== I79_021963, Aldose reductase-related protein 2, Cricetulus griseus [G3IE21] ==

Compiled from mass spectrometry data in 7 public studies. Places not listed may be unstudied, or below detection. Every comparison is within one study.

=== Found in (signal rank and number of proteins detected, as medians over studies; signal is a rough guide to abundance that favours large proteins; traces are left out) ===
- CHO cells	rank 23 of 1100 (1 study)
- CHO-K1 cells	rank 350 of 3700 (4 studies, 180 to 460)
- CHO-K1GS cells	rank 1400 of 4700 (1 study)

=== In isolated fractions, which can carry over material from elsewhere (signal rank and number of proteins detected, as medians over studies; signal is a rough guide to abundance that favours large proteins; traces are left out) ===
- CHO cells, culture medium	rank 110 of 1400 (1 study)
- CHO cells, subcellular fractions pooled	rank 400 of 4600 (1 study)

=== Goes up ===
- concentrated feed (hyperosmolality) vs control medium addition, day 8, in CHO DP-12 cells in fed-batch suspension culture, day 8: 1.7x (n=4)